== PMT6 (Dolichyl-phosphate-mannose--protein mannosyltransferase 6) in Saccharomyces cerevisiae ==

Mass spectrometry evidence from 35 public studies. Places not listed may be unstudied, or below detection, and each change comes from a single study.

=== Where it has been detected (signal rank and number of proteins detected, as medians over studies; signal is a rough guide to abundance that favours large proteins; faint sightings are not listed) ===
* colonies; #1300 of 2500 (1 study)
* cultured cells; #2000 of 3900 (27 studies, middle half 1600 to 2200)

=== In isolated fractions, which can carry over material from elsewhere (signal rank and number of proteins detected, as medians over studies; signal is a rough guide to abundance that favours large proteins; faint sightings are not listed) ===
* cultured cells, ER membranes, Elo3 immunoisolation; #190 of 2100 (1 study)
* cultured cells, ER membranes, Rtn1 immunoisolation; #290 of 1600 (1 study)
* cultured cells, vacuolar membrane; #570 of 2600 (1 study)
* cultured cells, mitochondria; #600 of 2800 (1 study)
* cultured cells, nucleus; #760 of 3400 (1 study)
* cultured cells, 6,000 g pellet; #970 of 4000 (1 study)

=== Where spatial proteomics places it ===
* endoplasmic reticulum; yeast cells

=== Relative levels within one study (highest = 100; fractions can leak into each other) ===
* fractions of cultured cells: ER membranes, Rtn1 immunoisolation 100, carbonate-washed membranes 19, crude membranes 7, whole 3
* fractions of cultured cells: 6,000 g pellet 100, 3,000 g pellet 84, 1,000 g pellet 69, 12,000 g pellet 41, down to 24,000 g pellet 6

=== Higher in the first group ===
* Saccharomyces cerevisiae BY4741 cells grown in YPD | 41°C for 4 h vs 25°C, in wild-type | 1.7-fold (n=3)

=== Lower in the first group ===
* Saccharomyces cerevisiae cells | 2 h recovery vs YPE growth, wild type | 1.5-fold (n=3)
* clarified lysate of Saccharomyces cerevisiae BY4742 cells from log-phase culture | desiccated and rehydrated soluble fraction vs total lysate | 2.1-fold (n=3)

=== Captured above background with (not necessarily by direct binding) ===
* anti-ALFA pull-downs from Saccharomyces cerevisiae cells | ALFA-tagged Lcb1 pull-down vs untagged control pull-down | 12-fold (n=3)
* anti-ALFA pull-downs from Saccharomyces cerevisiae cells | ALFA-tagged Lcb1 lacking transmembrane helix 1 pull-down vs untagged control pull-down | 2.5-fold (n=3)
* streptavidin pull-downs of biotinylated proteins from isolated mitochondria of Saccharomyces cerevisiae | intermembrane space APEX vs no APEX, wild type | quantified only in WT IMS-APEX (n=4)

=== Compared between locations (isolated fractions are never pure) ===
* Saccharomyces cerevisiae cells expressing Elo3 bait grown in SCD complete medium | Elo3-isolated ER membranes vs whole cell lysate | 33-fold higher (n=3)
* Saccharomyces cerevisiae cells expressing Rtn1 bait grown in SCD complete medium | Rtn1-isolated ER membranes vs whole cell lysate | 25-fold higher (n=3)